# TG 17:0_34:0

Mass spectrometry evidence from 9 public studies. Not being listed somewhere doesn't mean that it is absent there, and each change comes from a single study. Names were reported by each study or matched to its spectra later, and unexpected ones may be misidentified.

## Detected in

  blood plasma (Homo sapiens); 3 studies
  blood serum (Homo sapiens); 1 study
  umbilical cord blood plasma (Homo sapiens); 1 study
  T-47D cells (Homo sapiens); 1 study
  A549 cells (Homo sapiens); 1 study
  bone marrow-derived macrophages (Mus musculus); 1 study
  liver (Mus musculus); 1 study

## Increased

  bone marrow-derived macrophages from male C57BL/6J mice | acetylated LDL preload vs untreated | 6.8-fold (n=4)
  bone marrow-derived macrophages from male C57BL/6J mice | TLR2 ligand (48 h) vs untreated | 2.5-fold (n=4)
  bone marrow-derived macrophages from male C57BL/6J mice | TLR3 ligand (48 h) vs untreated | 16-fold (n=4)
  bone marrow-derived macrophages from male C57BL/6J mice | TLR4 ligand (48 h) vs untreated | 38-fold (n=4); this study has 5 more such comparisons
  bone marrow-derived macrophages differentiated in culture from C57BL/6J mice | TLR2 ligand (24 h) vs untreated | 1.7-fold (n=4)
  bone marrow-derived macrophages differentiated in culture from C57BL/6J mice | TLR3 ligand (24 h) vs untreated | 2.2-fold (n=4)
  bone marrow-derived macrophages differentiated in culture from C57BL/6J mice | TLR4 ligand (24 h) vs untreated | 3.8-fold (n=4)
  bone marrow-derived macrophages differentiated in culture from C57BL/6J mice | TLR9 ligand (24 h) vs untreated | 2-fold (n=4); this study has 5 more such comparisons
  bone marrow-derived macrophages from C57BL/6J mice | TLR2 ligand (48 h) vs untreated, wild type | 3.1-fold (n=4)
  bone marrow-derived macrophages from C57BL/6J mice | TLR3 ligand (48 h) vs untreated, wild type | 7.5-fold (n=3)
  bone marrow-derived macrophages from C57BL/6J mice | TLR4 ligand (48 h) vs untreated, wild type | 18-fold (n=4)
  bone marrow-derived macrophages from C57BL/6J mice | TLR2 ligand (48 h) vs untreated, TRIF knockout | 2.6-fold (n=4); this study has 2 more such comparisons
  bone marrow-derived macrophages from C57BL/6J mice | TLR2 ligand (48 h) vs untreated | 3.4-fold (n=4)
  bone marrow-derived macrophages from C57BL/6J mice | TLR3 ligand (48 h) vs untreated | 19-fold (n=4)
  bone marrow-derived macrophages from C57BL/6J mice | TLR4 ligand (48 h) vs untreated | 25-fold (n=4)
  bone marrow-derived macrophages from C57BL/6J mice | TLR7 ligand (48 h) vs untreated | 14-fold (n=4); this study has 2 more such comparisons
  bone marrow-derived macrophages from C57BL/6J mice, wild-type | interferon-beta vs untreated | 2.6-fold (n=4)
  bone marrow-derived macrophages from C57BL/6J mice, wild-type | interferon-gamma vs untreated | 1.7-fold (n=4)
  bone marrow-derived macrophages from C57BL/6J mice, wild-type | TLR3 ligand vs untreated | 7.6-fold (n=4)
  bone marrow-derived macrophages from C57BL/6J mice, wild-type | TLR4 ligand vs untreated | 11-fold (n=4); this study has 4 more such comparisons
  human MCF-7 breast cancer cells | giredestrant (1 nM, 7 days) vs DMSO | 1.7-fold (n=4)
  human MCF-7 breast cancer cells | giredestrant plus palbociclib (7 days) vs DMSO | 3-fold (n=4)

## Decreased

  human A549 lung cancer cells with doxycycline-inducible NRF2 shRNA and rescue construct | doxycycline vs no doxycycline, luciferase construct | 1.9-fold (n=4)